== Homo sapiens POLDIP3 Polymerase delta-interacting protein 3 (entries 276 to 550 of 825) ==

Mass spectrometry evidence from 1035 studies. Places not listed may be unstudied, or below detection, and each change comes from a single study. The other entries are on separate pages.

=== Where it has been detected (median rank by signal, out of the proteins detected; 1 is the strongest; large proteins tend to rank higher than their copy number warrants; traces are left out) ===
* HFFF-TERT fibroblasts — #1900 of 6900 (2 studies, 1000 to 2800)
* intestine — #1200 of 2600 (1 study)
* KARPAS-45 cells — #1300 of 3400 (1 study)
* MM6 cells — #1800 of 5900 (1 study)
* CD3+ T cells — #1300 of 3100 (1 study)
* mobilized peripheral blood CD34+ cells — #2100 of 8300 (1 study)
* Ewing sarcoma xenograft tumors (Homo sapiens with Mus musculus) — #1700 of 5600 (1 study)
* A549 cells (Homo sapiens with Severe acute respiratory syndrome coronavirus 2) — #1800 of 6000 (2 studies, 1600 to 2000)
* keratinocytes — #1500 of 4000 (4 studies, 1100 to 2300)
* HMy2.C1R cells — #2000 of 7700 (1 study)
* monocytes — #1300 of 3100 (2 studies, 1000 to 1600)
* VL-17A cells — #1800 of 6100 (1 study)
* cerebral organoids — #1700 of 5400 (9 studies, middle half 1200 to 2200)
* lung — #2000 of 7800 (2 studies, 1500 to 2600)
* induced hepatocytes — #1800 of 5900 (1 study)
* NT2-D1 cells — #1600 of 4800 (1 study)
* CaOV3 cells — #1600 of 5000 (1 study)
* A375 cells — #1800 of 6000 (13 studies, middle half 1500 to 2200)
* ERα-CALUX cells — #1600 of 4700 (1 study)
* liver sinusoidal endothelial cells — #1900 of 6800 (1 study)
* Panc 10.05 cells — #1700 of 5500 (1 study)
* alveoli — #870 of 1400 (1 study)
* oral squamous cell carcinoma — #1600 of 4600 (1 study)
* iPSC-derived cortical neurons — #1700 of 5500 (2 studies, 1200 to 2300)
* prostate cancer organoids — #2000 of 7100 (1 study)
* iPSC-derived midbrain progenitor cells — #1900 of 6700 (1 study)
* ES-2 cells — #1600 of 4800 (1 study)
* MRC-5 cells (Homo sapiens with Simian adenovirus Y25 with Severe acute respiratory syndrome coronavirus 2) — #1800 of 5900 (1 study)
* SD-1 cells — #1800 of 5700 (1 study)
* EA.hy926 cells — #2100 of 7900 (2 studies, 1800 to 2300)
* HFFF2 cells (Homo sapiens with Human betaherpesvirus 5) — #1900 of 6800 (1 study)
* HFFF-TERT fibroblasts (Homo sapiens with Vaccinia virus) — #2000 of 6900 (2 studies, 1100 to 2900)
* urothelial tumor cells — #1400 of 3700 (1 study)
* colon cancer cells — #1900 of 6100 (1 study)
* H1299 cells — #2000 of 7300 (3 studies, 1500 to 4100)
* LOUCY cells — #1400 of 3600 (1 study)
* hCMEC/D3 cells — #1800 of 5500 (2 studies, 1500 to 2100)
* NCI-H2030 cells — #1800 of 5600 (2 studies, 1400 to 2100)
* peripheral blood mononuclear cells — #1900 of 6100 (4 studies, 1000 to 2400)
* iPSC-derived astrocytes (Homo sapiens with JC polyomavirus) — #2100 of 7600 (1 study)
* midbrain organoids — #1900 of 6300 (1 study)
* P12-ICHIKAWA cells — #1400 of 3300 (1 study)
* iPSC-derived endothelial cells — #2000 of 6700 (1 study)
* MOLT-16 cells — #1400 of 3400 (1 study)
* bone marrow leukemic blasts — #1100 of 2200 (1 study)
* BJ-5ta cells — #2000 of 6400 (1 study)
* neural stem cell spheroids — #1300 of 2600 (1 study)
* activated CD4+ T cells — #1400 of 3400 (1 study)
* MRC-5 cells — #1700 of 4700 (2 studies, 1600 to 1800)
* SH-SY5Y cells — #2100 of 7500 (13 studies, middle half 1700 to 2600)
* iPSC-derived cardiomyocyte differentiation culture — #1600 of 4400 (1 study)
* LPS141 cells — #2000 of 6600 (1 study)
* tumor pericytes — #1800 of 5600 (1 study)
* C1R cells — #1200 of 2200 (1 study)
* pancreatic tumor — #2200 of 8200 (2 studies, 1100 to 3400)
* Huh-7 Lunet cells — #1300 of 2700 (1 study)
* induced regulatory T cells — #1500 of 3500 (1 study)
* RPTEC/TERT1 cells — #1400 of 3300 (2 studies, 1300 to 1500)
* LNCaP cells — #1900 of 6000 (7 studies, 600 to 2700)
* PEER cells — #1400 of 3400 (1 study)
* lentoid bodies — #2300 of 8700 (1 study)
* EBC-1 cells — #2100 of 7100 (1 study)
* HPAC cells — #1600 of 4300 (2 studies, 1600 to 1700)
* iPSC-derived dopaminergic neurons — #2400 of 8800 (1 study)
* NIH:OVCAR-3 cells — #1800 of 4900 (1 study)
* ALL-SIL cells — #1500 of 3300 (1 study)
* coronary artery endothelial cells — #1800 of 4700 (3 studies, 1700 to 2600)
* K562 cells — #2000 of 6100 (21 studies, middle half 1800 to 2300)
* LS174T cells — #1800 of 4700 (2 studies, 1600 to 1900)
* enteroids — #2000 of 6300 (1 study)
* LS1034 cells — #2300 of 7900 (1 study)
* HUVEC — #2100 of 6500 (5 studies, 1700 to 2500)
* MM.1S cells — #1900 of 5600 (8 studies, middle half 1700 to 2300)
* HFF-1 cells (Homo sapiens with Human betaherpesvirus 5) — #1800 of 5100 (1 study)
* PNT1A cells — #1900 of 5300 (1 study)
* induced neurons — #2000 of 5900 (5 studies, 360 to 3300)
* HL-60 cells — #1900 of 5400 (5 studies, 1400 to 2300)
* Burkitt lymphoma tumor — #1800 of 4900 (1 study)
* HT-1080 cells — #1800 of 5000 (5 studies, 1400 to 2900)
* A-498 cells — #1900 of 5300 (2 studies, 1600 to 2200)
* A375R cells — #2000 of 5600 (1 study)
* H460 cells — #1800 of 4800 (2 studies)
* A549 cells — #2100 of 6400 (25 studies, middle half 1500 to 2900)
* hematopoietic stem cells — #1500 of 3500 (1 study)
* HBEC3-KT cells — #1800 of 4600 (1 study)
* HK-2 cells — #1800 of 4600 (2 studies, 1400 to 2100)
* LX-2 cells — #2200 of 7300 (2 studies, 1700 to 2800)
* NB4 cells — #1800 of 4900 (2 studies, 1200 to 2400)
* BeWo b30 cells — #1700 of 4000 (1 study)
* H4 cells — #1900 of 5100 (1 study)
* colon organoids — #2300 of 7500 (1 study)
* glioblastoma cells — #2100 of 6400 (5 studies, 1500 to 4200)
* kidney cortex — #2100 of 6200 (1 study)
* cholangiocytes — #2300 of 7500 (1 study)
* dermal microvascular endothelial cells — #2200 of 6700 (2 studies, 1900 to 2400)
* MDA-MB-231 cells — #1800 of 4700 (33 studies, middle half 1500 to 2300)
* OVCAR-8 cells — #2100 of 6300 (2 studies, 1500 to 2700)
* Ramos cells — #1800 of 4500 (5 studies, 1600 to 2200)
* OCI cells — #1400 of 2900 (1 study)
* RT-112 cells — #1400 of 2600 (1 study)
* MIA PaCa-2 cells — #2100 of 6100 (9 studies, middle half 1800 to 2200)
* small airway — #1400 of 2600 (1 study)
* DAOY cells — #2100 of 5900 (2 studies, 2000 to 2200)
* MCF-7 cells — #2100 of 6400 (21 studies, middle half 1900 to 2700)
* brain microvascular endothelial cells — #1900 of 4900 (5 studies, 1800 to 2100)
* H1688 cells — #1200 of 2200 (1 study)
* U-87 MG cells — #2400 of 7900 (2 studies, 2100 to 2700)
* brain — #2000 of 5700 (2 studies, 1500 to 2600)
* C-28/I2 cells — #1700 of 3800 (1 study)
* endothelial colony forming cells — #2500 of 8300 (1 study)
* pelvis bone marrow — #2000 of 5500 (1 study)
* cortical neurons — #1300 of 2200 (1 study)
* OE33 cells — #1800 of 4600 (2 studies, 1400 to 2300)
* MelJuSo cells — #1900 of 5000 (2 studies)
* WM-266-4 cells — #1300 of 2500 (1 study)
* MO3.13 cells — #1300 of 2400 (2 studies, 900 to 1800)
* HFFF2 cells — #2200 of 6700 (1 study)
* honeycomb cyst airway — #1600 of 3500 (1 study)
* TT cells — #2500 of 8100 (1 study)
* LM3 cells — #2000 of 5300 (1 study)
* brain endothelial cells — #2500 of 8500 (1 study)
* 2102Ep cells — #1600 of 3200 (1 study)
* MEG-01 cells — #2400 of 7300 (2 studies, 1900 to 2800)
* neutrophils — #1700 of 3800 (2 studies, 440 to 3000)
* lymphoblastoid cells — #1700 of 3600 (2 studies)
* GP2d cells — #2200 of 6200 (1 study)
* kidney endothelial cells — #2600 of 8500 (1 study)
* T cells — #1800 of 4200 (6 studies, 1400 to 2800)
* SK-MEL-147 cells — #2500 of 8000 (1 study)
* SCC-25 cells — #1600 of 3300 (1 study)
* SK-BR-3 cells — #2100 of 5600 (3 studies, 1500 to 2200)
* NCI-H929 cells — #2600 of 8500 (1 study)
* nasal epithelium ALI culture — #1900 of 4300 (1 study)
* kidney tubular epithelial cells — #2700 of 9200 (1 study)
* C3A cells — #1700 of 3400 (1 study)
* CHME3 cells — #1700 of 3800 (1 study)
* UM-UC-3 cells — #1800 of 4100 (2 studies, 1200 to 2500)
* Panc-1 cells — #2300 of 6600 (5 studies, 1700 to 3000)
* A549 cells (Homo sapiens with Influenza B virus) — #2100 of 5300 (1 study)
* N/TERT keratinocytes — #2000 of 4700 (1 study)
* AMO-1 cells — #1800 of 3900 (2 studies, 650 to 3000)
* memory T cells — #2100 of 5500 (1 study)
* imBMEP-A cells — #1700 of 3500 (1 study)
* PC-3 cells — #2300 of 6600 (8 studies, middle half 2000 to 2600)
* NCI-H1650 cells — #1700 of 3300 (1 study)
* anterior lens capsule — #2100 of 5500 (1 study)
* Hs 578T cells — #2200 of 5600 (2 studies, 1800 to 2500)
* MDA-MB-231-LM2 cells — #2200 of 5600 (1 study)
* Patu-T cells — #1500 of 2800 (1 study)
* skin — #2100 of 5300 (2 studies, 680 to 3500)
* pancreas — #2300 of 6200 (3 studies, 770 to 3300)
* aortic endothelial cells — #2700 of 8600 (1 study)
* endothelial cells — #1900 of 4300 (1 study)
* brain organoids (Homo sapiens with Oropouche virus) — #2100 of 5200 (1 study)
* pancreatic duct-like organoids — #2100 of 5200 (2 studies, 1900 to 2300)
* LN-229 cells — #1600 of 2900 (1 study)
* NCI-H23 cells — #2300 of 6100 (2 studies, 1900 to 2600)
* lung adenocarcinoma cells — #2500 of 7100 (2 studies, 2100 to 2800)
* MCF10A cells — #2300 of 6300 (7 studies, 1300 to 2800)
* NCI-H1975 cells — #2600 of 7900 (1 study)
* lung endothelial cells — #2700 of 8500 (1 study)
* intermediate monocytes — #1900 of 4100 (1 study)
* OECM-1 cells — #2400 of 6700 (1 study)
* nasal epithelium ALI culture (Homo sapiens with Severe acute respiratory syndrome coronavirus 2) — #1900 of 4300 (1 study)
* monocyte-derived mature dendritic cells — #1800 of 3900 (1 study)
* BLM cells — #2600 of 7700 (1 study)
* Huh7 xenograft tumor (Homo sapiens with Mus musculus) — #2000 of 4400 (1 study)
* A549 cells (Homo sapiens with Influenza A virus) — #2500 of 7100 (4 studies, 1600 to 3700)
* JJN-3 cells — #2700 of 8400 (1 study)
* KM12C cells — #2500 of 6800 (1 study)
* BT-549 cells — #2500 of 7000 (3 studies, 1600 to 3000)
* CD8+ T cells — #1500 of 2400 (2 studies, 1400 to 1500)
* iPSC-derived myoblasts — #2300 of 5700 (1 study)
* NCI-H1568 cells — #2600 of 7200 (1 study)
* OKF6/TERT1 cells — #1900 of 4100 (1 study)
* lymphoma cell lines — #2900 of 9100 (1 study)
* colorectal tumor — #2700 of 8000 (2 studies, 2200 to 3200)
* SeAx cells — #1800 of 3500 (1 study)
* A673 cells — #2300 of 5900 (2 studies, 1600 to 3000)
* KMS-34 cells — #2100 of 4700 (1 study)
* THP-1 cells (Homo sapiens with Semliki Forest virus) — #2200 of 4900 (1 study)
* HEK293T cells (Homo sapiens with Severe acute respiratory syndrome coronavirus 2) — #2200 of 5200 (1 study)
* umbilical vein endothelial cells — #2400 of 5900 (3 studies, 2100 to 3500)
* H4 neuroglioma cells — #1800 of 3500 (1 study)
* skin fibroblasts — #2000 of 4100 (5 studies, 1300 to 3100)
* liver endothelial cells — #2900 of 8400 (1 study)
* HLE-B3 cells — #2100 of 4600 (1 study)
* HFF-1 cells — #2100 of 4700 (4 studies, 1900 to 2500)
* WPMY-1 cells — #1700 of 3100 (1 study)
* DLD-1 cells — #1900 of 3800 (9 studies, middle half 1500 to 2300)
* RCC4 cells — #2500 of 6300 (1 study)
* trophectoderm stem cells — #1700 of 3000 (1 study)
* retinal pigment epithelium — #2700 of 7100 (1 study)
* epidermal keratinocytes — #1800 of 3400 (2 studies, 1300 to 2400)
* lung tumor — #2400 of 5700 (4 studies, 1800 to 3100)
* skin-derived mast cells — #2000 of 4100 (1 study)
* A549 cells (Homo sapiens with Human adenovirus C serotype 5) — #2400 of 5600 (1 study)
* pericytes (Homo sapiens with Severe acute respiratory syndrome coronavirus 2) — #2600 of 6500 (1 study)
* ovarian tumor — #2700 of 7300 (3 studies, 1800 to 3300)
* bone marrow plasma cells — #2100 of 4400 (2 studies, 1900 to 2400)
* blood outgrowth endothelial cells — #2900 of 8300 (1 study)
* NCH82 cells — #1600 of 2600 (1 study)
* AGS cells — #2600 of 6400 (2 studies, 2000 to 3100)
* pericytes (Homo sapiens with Human immunodeficiency virus 1 with Severe acute respiratory syndrome coronavirus 2) — #2600 of 6500 (1 study)
* podocytes — #1700 of 2900 (1 study)
* breast tumor — #2200 of 4700 (4 studies, 1500 to 2500)
* OVSAHO cells — #2300 of 5000 (1 study)
* DU145 cells — #2500 of 6200 (2 studies, 1900 to 3100)
* NUGC cells — #1500 of 2200 (1 study)
* melanoma — #2800 of 7300 (3 studies, 1900 to 3400)
* Caki-2 cells — #1800 of 3300 (1 study)
* THP-1 macrophages — #2300 of 5200 (6 studies, 1400 to 2800)
* microglia — #2700 of 7200 (1 study)
* iPSC-derived cardioids — #2200 of 4600 (1 study)
* SW48 cells — #1900 of 3400 (1 study)
* telencephalic organoids — #2500 of 5900 (1 study)
* pleura — #2400 of 5500 (1 study)
* pericytes — #2600 of 6500 (1 study)
* RPE1 cells — #2000 of 3800 (4 studies, 1300 to 2500)
* NBL-S cells — #2000 of 3900 (1 study)
* A431/CCKBR cells — #1900 of 3500 (1 study)
* CD4+ CAR-T cells — #2300 of 5100 (1 study)
* HFF-1 cells (Homo sapiens with Monkeypox virus) — #1800 of 3000 (1 study)
* NLF cells — #2000 of 3600 (1 study)
* intrahepatic cholangiocarcinoma cell lines — #1700 of 2700 (1 study)
* U251 cells — #2400 of 5400 (3 studies, 2200 to 3000)
* hepatic stellate cells — #2600 of 6400 (1 study)
* THP-1 cells (Homo sapiens with Mycobacterium marinum) — #1800 of 3100 (1 study)
* monocyte-derived macrophages — #2500 of 5700 (4 studies, 2300 to 2800)
* cardiac endothelial cells — #3100 of 8400 (1 study)
* HEL cells — #2500 of 5500 (1 study)
* jejunal enterocytes — #2600 of 6200 (1 study)
* internal thoracic artery endothelial cells — #1800 of 3000 (1 study)
* SU-DIPGXIII cells — #1700 of 2600 (1 study)
* mesangial cells — #2800 of 6800 (1 study)
* MUTZ-3 cells — #2200 of 4200 (1 study)
* T47D cells — #2400 of 5200 (6 studies, 1800 to 3200)
* MCF7 and T47D cells — #2900 of 7400 (1 study)
* mesenchymal stem cells — #2800 of 6900 (2 studies, 1300 to 4400)
* AsPC-1 cells — #2500 of 5300 (2 studies, 2300 to 2700)
* amniotic fluid cells — #1800 of 2700 (1 study)
* KM12SM cells — #2800 of 6700 (1 study)
* organotypic epidermis — #2800 of 6700 (1 study)
* olfactory neuroepithelial cells — #1900 of 2900 (1 study)
* iPSC-derived midbrain dopaminergic neurons — #2800 of 6800 (2 studies, 2000 to 3600)
* PC-3 and PC-3M cells — #1800 of 2600 (1 study)
* monocyte-derived mature dendritic cells (Homo sapiens with Human alphaherpesvirus 1) — #2200 of 3900 (1 study)
* 143B cells — #2300 of 4500 (1 study)
* THP-1 macrophages (Homo sapiens with Vaccinia virus) — #2900 of 7200 (1 study)
* colorectal adenoma — #2500 of 5200 (2 studies, 2400 to 2700)
* rectal cancer — #2200 of 4000 (1 study)
* colorectal cancer organoids — #2800 of 6300 (2 studies, 1600 to 4000)
* RERF-LC-KJ cells — #2000 of 3300 (1 study)
* SK-N-SH cells (Homo sapiens with Japanese encephalitis virus) — #2000 of 3200 (1 study)
* OMM2.5 cells — #2000 of 3400 (1 study)
* glioblastoma tumor — #2000 of 3100 (1 study)
* skeletal muscle fibers — #2000 of 3200 (1 study)
* kidney tubulointerstitium — #2900 of 6800 (1 study)
* hepatocytes — #2500 of 5100 (3 studies, 2500 to 2600)
* valve interstitial cells — #3100 of 7600 (1 study)
* BT-474 cells — #2700 of 5800 (4 studies, 1600 to 3900)
* SiHa cells (Homo sapiens with Human papillomavirus type 16) — #2200 of 3900 (1 study)
* HGEK-16 gingival keratinocytes — #2000 of 3100 (1 study)
* HFFF-TERT fibroblasts (Homo sapiens with human cytomegalovirus) — #2700 of 5800 (1 study)
* jejunal mucosa — #2900 of 6400 (1 study)
* head and neck squamous cell carcinoma tumor — #3500 of 9200 (1 study)
* esophagus — #2500 of 4700 (2 studies, 2300 to 2700)
* pancreatic islets — #2600 of 5200 (2 studies, 2200 to 3100)
* ACHN cells — #2100 of 3400 (1 study)
* SK-N-SH cells — #2100 of 3300 (1 study)
* macrophages — #2300 of 3900 (1 study)
* BT40 cells — #2500 of 4600 (1 study)
* H1792 cells — #2000 of 2900 (1 study)
* skull bone marrow — #2400 of 4300 (1 study)
* HPNE cells — #2600 of 4900 (1 study)